## HAUS5, HAUS augmin-like complex subunit 5 in Homo sapiens

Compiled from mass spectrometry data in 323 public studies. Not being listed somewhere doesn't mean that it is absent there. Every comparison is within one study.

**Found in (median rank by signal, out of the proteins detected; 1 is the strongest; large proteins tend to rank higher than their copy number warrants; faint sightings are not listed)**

cancer-associated fibroblasts  no. 1100 of 6400 (1 study)
iPSC-derived midbrain progenitor cells  no. 1400 of 6700 (1 study)
Flp-In T-REx 293 cells  no. 1800 of 8300 (1 study)
RC-K8 cells  no. 2300 of 7800 (1 study)
prostate tumor orthograft (Homo sapiens with Mus musculus)  no. 1400 of 2700 (1 study)
1321N1 cells  no. 2900 of 11000 (1 study)
T-REx-293 cells  no. 2300 of 7100 (2 studies, 2000 to 2700)
SEM cells  no. 2500 of 8100 (1 study)
HEK293A cells  no. 2000 of 4400 (1 study)
cancer cell lines  no. 2600 of 6600 (1 study)
D283 Med cells  no. 3200 of 9600 (1 study)
Burkitt lymphoma tumor  no. 2300 of 4900 (1 study)
Huh7 cells (Homo sapiens with MERS coronavirus)  no. 2800 of 6900 (1 study)
KM12 cells  no. 2800 of 6700 (1 study)
HEK293 Flp-In cells  no. 3200 of 8400 (1 study)
NALM-6 cells  no. 3200 of 8100 (1 study)
TEX cells  no. 2900 of 6800 (1 study)
HMy2.C1R cells  no. 3200 of 7700 (1 study)
U937 cells  no. 3000 of 6800 (2 studies, 2700 to 3300)
Kasumi-1 cells  no. 2400 of 4300 (2 studies, 2200 to 2700)
neural stem cells  no. 3400 of 8400 (2 studies, 2700 to 4100)
LS180 cells  no. 3900 of 11000 (1 study)
Huh7 cells  no. 3300 of 7700 (6 studies, 1700 to 4200)
lymphoma cell lines  no. 3600 of 9100 (1 study)
HL-60 cells  no. 2900 of 5600 (2 studies, 2500 to 3200)
GP2d cells  no. 3100 of 6700 (1 study)
LM2 cells  no. 3300 of 7400 (1 study)
QBI-293 cells  no. 3300 of 7000 (1 study)
MOLT-4 cells  no. 2900 of 5600 (2 studies, 2400 to 3400)
KBM-7 cells  no. 3400 of 7500 (1 study)
ovarian clear cell carcinoma cells  no. 3100 of 6100 (1 study)
HEK293T cells  no. 3300 of 6700 (24 studies, middle half 2800 to 3700)
H1299 cells  no. 3400 of 7300 (3 studies, 2600 to 5000)
MAST109 cells  no. 3700 of 8700 (1 study)
Mast97 cells  no. 3700 of 8700 (1 study)
Flp-In 293 cells  no. 3500 of 7700 (1 study)
KM12SM cells  no. 3300 of 6700 (1 study)
SaOS-2 cells  no. 3400 of 7000 (1 study)
OCI-Ly1 cells  no. 3600 of 7900 (1 study)
K562 cells  no. 3400 of 6900 (16 studies, middle half 3000 to 4100)
K029A cells  no. 3300 of 6600 (1 study)
U1 cells (Homo sapiens with Human immunodeficiency virus 1)  no. 3300 of 6400 (1 study)
Panc 10.05 cells  no. 3100 of 5500 (1 study)
CD4+ T cells  no. 3700 of 7700 (2 studies, 3000 to 4300)
medulloblastoma tumor  no. 3800 of 8300 (1 study)
Jurkat cells  no. 3600 of 7500 (9 studies, middle half 3000 to 3800)
HT-29 cells  no. 3800 of 8300 (4 studies, 2600 to 5200)
RKO cells  no. 3600 of 7100 (4 studies, 2200 to 4400)
KCNR cells  no. 4000 of 8700 (1 study)
HEK293 cells  no. 3600 of 7200 (25 studies, middle half 2800 to 4100)
MEL202 R625G-DEG cells  no. 3800 of 7900 (1 study)
renal proximal tubular epithelial cells (Homo sapiens with BK polyomavirus)  no. 3700 of 7500 (1 study)
renal proximal tubular epithelial cells  no. 3800 of 7500 (1 study)
A549 cells (Homo sapiens with Simian adenovirus Y25 with Severe acute respiratory syndrome coronavirus 2)  no. 3500 of 6400 (1 study)
OV81.2 cells  no. 3700 of 7200 (1 study)
HCT116 cells  no. 3600 of 6700 (11 studies, middle half 3500 to 4200)
LNCaP AI cells  no. 3600 of 6700 (1 study)
H460 cells  no. 3600 of 6500 (1 study)
MV4-11 cells  no. 3800 of 7400 (3 studies, 2900 to 4500)
THP-1 cells  no. 3500 of 6100 (5 studies, 2100 to 3700)
MIA PaCa-2 cells  no. 3700 of 7000 (3 studies, 3600 to 4700)
MM.1S cells  no. 4100 of 8300 (1 study)
KM12C cells  no. 3700 of 6800 (1 study)
SH-SY5Y cells  no. 4000 of 8000 (10 studies, middle half 3800 to 4600)
HAP1 cells  no. 3800 of 7100 (8 studies, middle half 3500 to 4400)
OCI-AML3 cells  no. 3000 of 4300 (1 study)
22Rv1 cells  no. 3700 of 6600 (2 studies, 3500 to 3900)
DU145 cells  no. 3600 of 6200 (2 studies, 3400 to 3700)
umbilical vein endothelial cells  no. 3700 of 6500 (1 study)
HK-2 cells (Homo sapiens with Severe acute respiratory syndrome coronavirus 2)  no. 3000 of 4300 (1 study)
U2OS cells  no. 4000 of 7800 (6 studies, 780 to 5300)
trophectoderm-like cells  no. 4200 of 8600 (1 study)
HMC3 cells  no. 4100 of 8200 (1 study)
cultured cancer cells  no. 4200 of 8300 (1 study)
prostate cancer cells  no. 4500 of 9600 (1 study)
JJN-3 cells  no. 4200 of 8400 (1 study)
CD8+ CAR-T cells  no. 3700 of 6400 (1 study)
SK-MEL-28 cells  no. 4800 of 11000 (1 study)
SW620 cells  no. 3700 of 6700 (2 studies, 3000 to 4500)
SUM159PT cells  no. 3800 of 6800 (2 studies)
Merkel cell carcinoma xenograft tumor (Homo sapiens with Mus musculus)  no. 4800 of 11000 (1 study)
embryonic stem cells  no. 4400 of 9000 (3 studies, 4100 to 6000)
A375 cells  no. 4100 of 8000 (3 studies, 3400 to 4400)
Ramos cells  no. 3800 of 6700 (2 studies, 3600 to 4000)
foreskin fibroblasts  no. 4400 of 9000 (1 study)
NCI-H660 cells  no. 4500 of 9500 (1 study)
Hs 578T cells  no. 3400 of 5500 (1 study)
DLD-1 cells  no. 4400 of 8900 (3 studies, 2400 to 5200)
AML cells  no. 3700 of 6200 (2 studies, 2700 to 4600)
LS1034 cells  no. 4200 of 7900 (1 study)
MDA-MB-231-LM2 cells  no. 3500 of 5600 (1 study)
SNU-C5 cells (Homo sapiens with Escherichia coli)  no. 4500 of 9100 (1 study)
urothelial cells (Homo sapiens with BK polyomavirus)  no. 4100 of 7500 (1 study)
medulloblastoma  no. 4200 of 7700 (2 studies, 3700 to 4600)
induced pluripotent stem cells  no. 4200 of 7900 (10 studies, middle half 3900 to 4300)
urothelial cells  no. 4100 of 7500 (1 study)
MD55A3 cells  no. 4200 of 7700 (1 study)
EGI-1 cells  no. 3600 of 5800 (1 study)
MDA-MB-468 cells  no. 4500 of 8800 (2 studies)
HCT-15 cells  no. 3600 of 5400 (1 study)
iPSC-derived macrophages  no. 4700 of 9100 (1 study)
neural progenitor cells  no. 4200 of 7500 (2 studies, 3800 to 4700)
giant cell tumor of bone cells  no. 4100 of 7000 (1 study)
A2780 cells  no. 4200 of 7300 (1 study)
PNT1A cells  no. 3600 of 5300 (1 study)
Ewing sarcoma cells  no. 4200 of 7300 (1 study)
MFM223 and MDA-MB-231 cells  no. 4100 of 6900 (1 study)
hESC-derived organoids  no. 4200 of 7200 (1 study)
SK-N-BE(2) cells  no. 4300 of 7600 (1 study)
jejunal enteroids  no. 4100 of 6700 (1 study)
SNU-C5 cells  no. 4400 of 8000 (1 study)
OVCAR-8 cells  no. 4000 of 6600 (1 study)
LM3 cells  no. 3600 of 5300 (1 study)
OECM-1 cells  no. 4100 of 6700 (1 study)
LNCaP cells  no. 4100 of 6700 (3 studies, 3400 to 4800)
SW480 cells  no. 4400 of 7700 (4 studies, 2700 to 5300)
OVCAR-3 cells  no. 4700 of 8700 (2 studies, 4400 to 5100)
NCI-H929 cells  no. 4700 of 8500 (1 study)
T-ALL cells  no. 4400 of 7500 (1 study)
MDA-MB-231 cells  no. 4300 of 7000 (9 studies, middle half 3700 to 4600)
GAMG cells  no. 4400 of 7400 (1 study)
liver sinusoidal endothelial cells  no. 4200 of 6800 (1 study)
embryoid bodies  no. 4300 of 7200 (1 study)
iPSC-derived cardiomyocytes  no. 4800 of 8600 (2 studies, 4200 to 5400)
MEG-01 cells  no. 4400 of 7300 (2 studies)
iPSC-derived neuronal cells  no. 4500 of 7600 (1 study)
PC-3 cells  no. 4500 of 7500 (3 studies, 3600 to 4800)
HT-1080 cells  no. 4800 of 8500 (2 studies, 4000 to 5600)
HCCLM3 cells  no. 4000 of 5800 (1 study)
MCF-7 cells  no. 4500 of 7300 (12 studies, middle half 4200 to 4900)
PSN1 cells  no. 5000 of 8900 (1 study)
A549-ACE2 cells (Homo sapiens with Severe acute respiratory syndrome coronavirus 2)  no. 4200 of 6300 (1 study)
HFFF2 cells (Homo sapiens with Human betaherpesvirus 5)  no. 4300 of 6800 (1 study)
cervical squamous cell carcinoma cells  no. 4200 of 6300 (1 study)
BE(2)-C cells  no. 4600 of 7400 (1 study)
cultured breast cell line  no. 4500 of 6900 (1 study)
A549-ACE2 cells  no. 4300 of 6300 (1 study)
glioma stem cells  no. 5000 of 8500 (2 studies, 3900 to 6000)
osteosarcoma cells  no. 4500 of 7100 (1 study)
GSC456 glioblastoma stem cells  no. 4500 of 7000 (1 study)
cerebral organoids  no. 4700 of 7500 (3 studies, 4500 to 5100)
COR-L24 cells  no. 5000 of 8500 (1 study)
OPM-2 cells  no. 4900 of 8100 (1 study)
LP-1 cells  no. 5000 of 8100 (1 study)
BT-549 cells  no. 4600 of 7000 (1 study)
SKOV3-IP1 cells  no. 4400 of 6300 (1 study)
VCaP cells  no. 4600 of 7100 (1 study)
A549 cells  no. 4900 of 8000 (10 studies, middle half 4300 to 5100)
glioblastoma cells  no. 5200 of 8700 (2 studies, 4500 to 5900)
SK-MEL-2 cells  no. 5000 of 8000 (1 study)
SK-MEL-147 cells  no. 5000 of 8000 (1 study)
A549-hACE2 cells (Homo sapiens with Severe acute respiratory syndrome coronavirus 2)  no. 4600 of 6700 (1 study)
aortic endothelial cells  no. 5200 of 8600 (1 study)
A-498 cells  no. 4800 of 7400 (1 study)
hTERT RPE-1 cells  no. 5000 of 7800 (2 studies, 4300 to 5700)
brain endothelial cells  no. 5200 of 8500 (1 study)
HUVEC  no. 5400 of 8900 (2 studies, 5100 to 5600)
MCF10A cells  no. 4900 of 7400 (3 studies, 4700 to 5600)
SW1463 cells  no. 5300 of 8600 (1 study)
PANC-1 cells  no. 5300 of 8500 (2 studies, 4600 to 6000)
A549-hACE2 cells  no. 4700 of 6700 (1 study)
iPSC-derived cardiac cells  no. 4700 of 6800 (1 study)
bone marrow mesenchymal stem cells  no. 4800 of 7100 (1 study)
melanoma cells  no. 5000 of 7400 (1 study)
A431 cells  no. 5100 of 7900 (1 study)
placenta barrier model  no. 4900 of 7200 (1 study)
T47D cells  no. 4800 of 6900 (1 study)
LPS141 cells  no. 5300 of 8200 (1 study)
1BR3-hTERT cells  no. 5000 of 7400 (1 study)
HepG2 cells  no. 5300 of 8200 (6 studies, 4300 to 5700)
H441 cells  no. 5200 of 7700 (2 studies, 5000 to 5300)
SU.86.86 cells  no. 5300 of 7900 (1 study)
fibroblasts  no. 5100 of 7500 (2 studies, 5000 to 5200)
NCI-H2030 cells  no. 5300 of 7900 (1 study)
BLM cells  no. 5300 of 7700 (1 study)
HaCaT cells  no. 5700 of 9000 (2 studies, 5200 to 6200)
iPSC-derived neural cells  no. 5500 of 8300 (1 study)
lung endothelial cells  no. 5600 of 8500 (1 study)
mobilized peripheral blood CD34+ cells  no. 5600 of 8300 (1 study)
kidney endothelial cells  no. 5600 of 8500 (1 study)
A549 cells (Homo sapiens with Influenza A virus)  no. 5700 of 8800 (2 studies, 5500 to 5900)

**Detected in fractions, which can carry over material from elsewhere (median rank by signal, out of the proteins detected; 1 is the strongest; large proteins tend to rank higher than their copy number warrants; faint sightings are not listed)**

KE-37 cells, centrosomes  no. 420 of 3000 (1 study)
virions (Zaire ebolavirus with Homo sapiens)  no. 450 of 3300 (1 study)

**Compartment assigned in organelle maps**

nucleus (UniProt gives cytoplasm and cytoskeleton)  U2OS cells, CFBE41o- cells

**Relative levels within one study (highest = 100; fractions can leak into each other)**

HCC1187 cells 100, HCC70 cells 77, HCC1954 cells 76, LCC2 cells 75, down to SK-BR-3 cells 56
HEK293T cells 100, HCT116 cells 93, RPE1 cells 63, U2OS cells 56
Jurkat cells 100, K562 cells 81, SK-MEL-2 cells 61, SK-MEL-147 cells 57, down to MCF7 cells 40
Panc 10.05 cells 100, MIA PaCa-2 cells 35, HPAC cells 19, PANC-1 cells 15, down to SW1990 cells 5
MOLM-16 cells 100, K562 cells 80, NOMO-1 cells 41

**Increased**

primary human brain astrocytes cultured from healthy cortical tissue | SARS-CoV-2 infection vs mock | 2.9x (n=3)
primary human brain astrocytes cultured from healthy cortical tissue | HIV-1 and SARS-CoV-2 co-infection vs mock | 2.5x (n=3)
primary B cells isolated from human peripheral blood and cultured | EBV infection (4 days) vs uninfected | 1.5x (n=3)
primary B cells isolated from human peripheral blood and cultured | EBV infection (7 days) vs uninfected | 1.3x (n=3)
human Calu-3 cells | SARS-CoV-2 infection (24 h) vs mock | 1.3x (n=3)
human cerebral organoids derived from stem cells | day 43 vs day 0 of differentiation | 1.7x (n=4)
mitochondria isolated from human HEK293 cells | MG132 vs untreated, in wild type | 2.4x (n=3)
human induced pluripotent stem cells 201B7 vs human dermal fibroblasts HDF1388 in culture | iPSC 201B7 vs parental dermal fibroblasts | 2x (n=3)
human K029A melanoma cells | chronic BRAF-inhibitor resistant vs parental, both DMSO-treated | 1.6x (n=3)
early-stage non-small cell lung cancer tumours | large cell neuroendocrine carcinoma vs adenocarcinoma | 1.6x (n=10)
human induced pluripotent stem cell-derived retinal pigment epithelium monolayers | 48 h after enzymatic dissociation vs undissociated monolayer | 1.4x (n=3)
PMA-differentiated human THP-1 macrophages | MVA infection (12 h) vs mock-infected (12 h) | 1.4x (n=2)
PMA-differentiated human THP-1 macrophages | MVA infection with cytosine arabinoside (12 h) vs mock-infected (12 h) | 1.4x (n=2)

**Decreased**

primary B cells isolated from human peripheral blood and cultured | EBV infection (2 days) vs uninfected | 1.3x (n=3)
10-week cortical organoids differentiated from human induced pluripotent stem cells vs human induced pluripotent stem cells (UCLiOO017-A-1 line) | cortical organoids (IDMA medium) vs undifferentiated iPSCs | quantified only in iPSC (n=3)
CT5-3hTERT cancer-associated fibroblast spheroids | omipalisib vs DMSO | 2.1x (n=3)
human HCC827 lung adenocarcinoma cells | gefitinib-resistant HCC827/GR vs parental HCC827 | 1.7x (n=3)
human HEK293 cells | MRPS31 knockout vs wild type | 2.1x (n=4)
human Hs578T breast cancer cells | CD44 siRNA knockdown vs control | 1.3x (n=3)
human HT29 colorectal cancer cells | PHD2 and GSTP1 double knockout vs control | 1.6x (n=3)
NP-40-insoluble fraction of human IMR90 lung fibroblasts | replicative senescent vs proliferative | 1.6x (n=4)
total lysate of human IMR90 lung fibroblasts | replicative senescent vs proliferative | 1.5x (n=4)
proliferative early-passage human IMR90 lung fibroblasts | Inflachromene (5 days) vs untreated | 4.4x (n=3)
proliferative early-passage human IMR90 lung fibroblasts | DMAG-17 (3 days) vs untreated | 1.5x (n=3)
proliferative early-passage human IMR90 lung fibroblasts | serum starvation (0.01% FBS, 1 day) vs complete medium | 2x (n=3)
induced hepatocytes differentiated from human iPSCs in culture vs human induced pluripotent stem cells | induced hepatocytes vs iPSCs, both control | 1.6x (n=5)
human hiPSC-derived Ngn2-induced neurons vs human hiPSCs | Ngn2-induced neurons (18 days) vs hiPSCs | 2.7x (n=2)
H9 human embryonic stem cells differentiating into induced neurons by NGN2 induction | day 8 vs day 0 of neuronal differentiation | 1.3x (n=2)
H9 human embryonic stem cells differentiating into induced neurons by NGN2 induction | day 10 vs day 0 of neuronal differentiation | 1.4x (n=2)
H9 human embryonic stem cells differentiating into induced neurons by NGN2 induction | day 12 vs day 0 of neuronal differentiation | 1.4x (n=2)
human iPSC-derived cells carrying doxycycline-inducible NGN2, cultured feeder-free | day 7 of neuronal induction vs undifferentiated iPSCs | 1.9x (n=3)
human iPSC-derived cardiomyocytes | day 60 vs day 5 of maturation, wild type | 20x (n=3)
human induced pluripotent stem cells differentiated into keratinocytes in culture | day 17 of differentiation vs day 0 | 1.6x (n=5)
human KOLF2.1J iPSCs differentiated into neurons in culture | day 7 of neuronal differentiation vs undifferentiated iPSCs | 2x (n=5)
human KOLF2.1J iPSCs differentiated into neurons in culture | day 10 of neuronal differentiation vs undifferentiated iPSCs | 2.9x (n=5)
human KOLF2.1J iPSCs differentiated into neurons in culture | day 14 of neuronal differentiation vs undifferentiated iPSCs | 4.6x (n=5)
human KOLF2.1J iPSCs differentiated into neurons in culture | day 21 of neuronal differentiation vs undifferentiated iPSCs | 4.6x (n=5)
human KOLF2.1J iPSCs differentiated into neurons in culture | day 28 of neuronal differentiation vs undifferentiated iPSCs | 6.2x (n=5)
human Ff-I01 iPSCs differentiated into hepatocyte-like cells in 2D culture | day 7 of differentiation vs day 0 iPSCs | 1.6x (n=3)
human Ff-I01 iPSCs differentiated into hepatocyte-like cells in 2D culture | day 9 of differentiation vs day 0 iPSCs | 1.6x (n=3)
human Ff-I01 iPSCs differentiated into hepatocyte-like cells in 2D culture | day 11 of differentiation vs day 0 iPSCs | 1.9x (n=3)
human Ff-I01 iPSCs differentiated into hepatocyte-like cells in 2D culture | day 13 of differentiation vs day 0 iPSCs | 2.6x (n=3); this study has 2 more such comparisons
human jejunal enteroids derived from adult stem cells | basal-out suspension culture vs Matrigel culture, both in differentiation medium for 6 days | 2.6x (n=4)
human jejunal enteroids derived from adult stem cells | apical-out suspension culture vs Matrigel culture, both in differentiation medium for 6 days | quantified only in Matrigel enteroids (n=4)
human K562 cells with SNORD91A gene inactivated | PMA vs untreated, in SNORD91A-inactivated cells | quantified only in SNORD91A KO untreated (n=4)
human LNCaP cells grown in charcoal-stripped serum medium | 10 nM R1881 vs ethanol vehicle | 3.6x (n=3)
human LUHMES cells differentiated towards neurons in culture | day 15 of differentiation vs day 0, wild type | 2.2x (n=3)
human MIA PaCa-2 pancreatic cancer cells | JPH203 vs untreated | 1.4x (n=3)
human MM.1S multiple myeloma cells | E14 (1 µM, 18 h) vs DMSO | 1.6x (n=4)
human PANC-1 pancreatic cancer cells | RMC-7977 (168 h) vs DMSO | 1.9x (n=3)
pancreatic cells differentiated in vitro from human embryonic stem cell line HUES8 | day 59 duct-like organoids vs day 13 pancreatic progenitors | 1.5x (n=3)
human PaTu-8902 pancreatic cancer cells | 500 nM brequinar (7 days) vs DMSO | 1.6x (n=3)
human PaTu-8902 pancreatic cancer cells | 5 uM brequinar (7 days) vs DMSO | 2x (n=3)
human ReNcell neural stem cells differentiated into neurons | day 8 vs day 0 of neuronal induction, 2D culture | 1.4x (n=2)
human SH-SY5Y neuroblastoma cells | differentiated vs undifferentiated, wild type | 2.3x (n=3)
human SH-SY5Y neuroblastoma cells | FT671 vs DMSO, undifferentiated | 2.2x (n=3)
human SH-SY5Y neuroblastoma cells | differentiation for 10 days vs undifferentiated, wild type | 2.5x (n=3)
human SKOV3-IP1 ovarian cancer cells | 500 nM decitabine vs untreated | 2.1x (n=3)
PMA-differentiated human THP-1 macrophages vs human THP-1 cells | PMA-differentiated M0 macrophages vs undifferentiated THP-1 monocytes | 1.7x (n=3)
human UM-Chor1 chordoma cells expressing Cas9 | TBXT-inhibiting DARPin D4 vs control DARPin E3_5, both with non-targeting sgRNA | 1.9x (n=3)
human WaGa Merkel cell carcinoma cells | TA shRNA knockdown vs no knockdown, both with doxycycline for 9 days | 2.1x (n=3)

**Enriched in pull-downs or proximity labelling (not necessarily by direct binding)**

streptavidin pull-downs from human cells expressing miniTurbo-OPTN-GFP | biotin labeling vs no biotin, both after bafilomycin A1 pretreatment | 5.5x (n=4)
anti-HA pull-downs from human cultured cells arrested in mitosis with nocodazole and treated with BI-2536 | PLK1-3HA pull-down vs control pull-down | 6.1x (n=6)
streptavidin pull-downs of biotinylated proteins from human HEK293 DPP9 knockout Flp-In T-REx cells | HA-miniTurboID-DPP9 S730A pull-down vs cells without bait, both with thapsigargin | quantified only in mTB-DPP9 S730A bait (n=2)
streptavidin pull-downs of biotinylated proteins from human HEK293 Flp-In cells expressing TurboID-RNF10 vs streptavidin pull-downs of biotinylated proteins from human HEK293 Flp-In cells expressing TurboID-eGFP | TurboID-RNF10 (24 h) pull-down vs TurboID-eGFP (6 h induction) pull-down | 4.2x (n=3)
streptavidin pull-downs from human HEK293T cells transiently expressing BirA* fusion proteins | BirA*-LSD1 pull-down vs BirA*-NLS | quantified only in LSD1 bait (n=3)
streptavidin pull-downs from human HEK293T cells transiently expressing BirA* fusion proteins | BirA*-PHF21A pull-down vs BirA*-NLS | quantified only in PHF21A bait (n=3)
anti-GFP pull-downs from human HEK293T cells transiently expressing GFP-fusion proteins | GFP-TRIB3 pull-down vs GFP alone | 13x (n=3)
anti-GFP pull-downs from human HEK293T cells transiently expressing GFP-fusion proteins | GFP-TRIB3 N-terminal deletion pull-down vs GFP alone | 5.9x (n=3)
anti-GFP pull-downs from human HEK293T cells transiently expressing GFP-fusion proteins | GFP-TRIB3 C-terminal deletion pull-down vs GFP alone | 17x (n=3)
streptavidin pull-downs from human HEK293T (Flp-In T-REx 293) cells with tetracycline-induced expression of the biotin ligase BirA*, grown with biotin | PSMC2-BirA* pull-down vs BirA* alone | 4.4x (n=4)
anti-FLAG pull-downs from human HEK293T cells | NUDT5-3xFlag pull-down vs untagged control pull-down | 5.3x (n=3, technical repeats)
anti-FLAG pull-downs from human HEK293T cells | NUDT5 Y74F-3xFlag pull-down vs untagged control pull-down | 2.5x (n=3, technical repeats)
RNA-binding protein pull-downs from human Jurkat T cells co-incubated with EVs from RBE cells | EV RNA-tagged pull-down vs control, 1 h co-incubation | 2x (n=3)
streptavidin pull-downs from human NB4 promyelocytic leukemia cells differentiated with ATRA for 7 days | BirA-KINDLIN3 vs wild type, both with biotin | quantified only in BirA-KINDLIN3 + biotin (n=3)
anti-HA pull-downs from human SH-SY5Y cells stably expressing HA-FLAG-tagged proteins | HA-FLAG-CCNF pull-down vs HA-FLAG-TBC1D7 pull-down | quantified only in CCNF bait (n=3)

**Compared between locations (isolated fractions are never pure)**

Homo sapiens | cancer-associated fibroblasts vs cancer cell lines | 2.6x higher (n=3)
Homo sapiens CD4+ T cells | nucleus vs cytosol, resting cells | 2.3x lower (n=3)
Homo sapiens CD4+ T cells | membrane/organelle fraction vs cytosol, resting cells | 2x lower (n=3)
human HEK293T cells expressing cleavable epitope-tagged REEP5 | microsomes vs cell lysate | 1.5x lower (n=3)
Homo sapiens | hiPS cells vs HEK293 cells, both carrying inducible KRAB-dCas9 | 3.2x lower (n=3)
human neural stem cells | nucleus vs cytosol | 1.6x lower (n=4)
Homo sapiens | RKO cells vs iPSCs | 1.4x higher (n=3)

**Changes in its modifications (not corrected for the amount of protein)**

K411 acetylation (O94927): human HAP1 cells | HDAC3 knockout with catalytically inactive HDAC3 vs wild type | 1.5x lower (n=3)